**ZEAMMB73_Zm00001d018542 (DEAD-box ATP-dependent RNA helicase 34), Zea mays [A0A1D6HQ88]**

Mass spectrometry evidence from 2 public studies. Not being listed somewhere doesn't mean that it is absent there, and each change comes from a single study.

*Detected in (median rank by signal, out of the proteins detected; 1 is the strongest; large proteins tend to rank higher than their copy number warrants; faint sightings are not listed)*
* root | rank 1100 of 2200 (1 study)

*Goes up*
* leaves of drought-sensitive popcorn inbred line L61 (Zea mays var. everta); water stress vs well-watered: quantified only in sensitive stressed (n=3)
* leaves of drought-tolerant popcorn inbred line L71 (Zea mays var. everta); water stress vs well-watered: 3x (n=3)